Mesocricetus auratus Prosaposin (Psap)

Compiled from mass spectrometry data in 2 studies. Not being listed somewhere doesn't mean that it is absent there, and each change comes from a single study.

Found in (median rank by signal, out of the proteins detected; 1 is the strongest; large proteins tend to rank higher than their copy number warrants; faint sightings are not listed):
BHK-21 cells | #340 of 7000 (1 study)

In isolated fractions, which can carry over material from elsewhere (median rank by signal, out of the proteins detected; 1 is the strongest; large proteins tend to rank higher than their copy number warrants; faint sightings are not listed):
blood plasma, high density lipoprotein | #15 of 71 (1 study)

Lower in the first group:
hamster BHK-21 fibroblast cells | 4 °C cold exposure vs 37 °C | 1.8× (n=4)